## dapB – 4-hydroxy-tetrahydrodipicolinate reductase in Bacillus subtilis

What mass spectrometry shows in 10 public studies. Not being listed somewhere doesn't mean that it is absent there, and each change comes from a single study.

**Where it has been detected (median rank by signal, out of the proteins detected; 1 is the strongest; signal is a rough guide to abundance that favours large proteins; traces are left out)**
- spores and germinating cells  #320 of 1500 (1 study)
- pellicle biofilm  #520 of 2500 (1 study)
- cultured cells  #430 of 1700 (6 studies, 360 to 470)
- spores  #460 of 1500 (2 studies, 370 to 560)

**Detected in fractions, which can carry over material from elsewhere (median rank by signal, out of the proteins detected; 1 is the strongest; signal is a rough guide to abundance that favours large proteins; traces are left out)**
- cultured cells, soluble fraction  #250 of 1700 (1 study)